**ZNF737 – Zinc finger protein 737 in Homo sapiens**

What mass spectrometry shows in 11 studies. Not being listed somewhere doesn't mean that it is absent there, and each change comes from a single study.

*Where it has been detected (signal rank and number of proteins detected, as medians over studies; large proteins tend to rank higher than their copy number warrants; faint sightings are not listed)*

- SEM cells: no. 1900 of 8100 (1 study)
- T-ALL cells: no. 2000 of 7500 (1 study)
- D283 Med cells: no. 3300 of 9600 (1 study)
- Merkel cell carcinoma xenograft tumor (Homo sapiens with Mus musculus): no. 4800 of 11000 (1 study)
- 1321N1 cells: no. 5000 of 11000 (1 study)

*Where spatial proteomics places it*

- nucleus: NCI-H1975 cells, NCI-H727 cells

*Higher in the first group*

- embryoid body differentiation vs undifferentiated stem cells [embryoid bodies differentiated from human HS980 embryonic stem cells vs human HS980 embryonic stem cells]: 1.4x (n=3)
- 10 mM FAC with copper vs 10 mM FAC alone [human Huh7 hepatoma cells]: 1.5x (n=4)
- day 1 vs day 0 of neuronal differentiation [H9 human embryonic stem cells differentiating into induced neurons by NGN2 induction]: 1.3x (n=2)
- day 4 of differentiation vs day 0 iPSCs [human Ff-I01 iPSCs differentiated into hepatocyte-like cells in 2D culture]: 5.5x (n=2)
- day 7 of differentiation vs day 0 iPSCs [human Ff-I01 iPSCs differentiated into hepatocyte-like cells in 2D culture]: 4.5x (n=3)
- day 9 of differentiation vs day 0 iPSCs [human Ff-I01 iPSCs differentiated into hepatocyte-like cells in 2D culture]: 3.7x (n=3)
- day 11 of differentiation vs day 0 iPSCs [human Ff-I01 iPSCs differentiated into hepatocyte-like cells in 2D culture]: 3.6x (n=3)
- day 13 of differentiation vs day 0 iPSCs [human Ff-I01 iPSCs differentiated into hepatocyte-like cells in 2D culture]: 2.7x (n=3)
- DNMT3L knockout vs wild type [chromatin-enriched fraction of human H9 naive pluripotent stem cells]: 2.3x (n=3)

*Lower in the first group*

- day 2 vs day 0 of neuronal differentiation [H9 human embryonic stem cells differentiating into induced neurons by NGN2 induction]: 1.3x (n=2)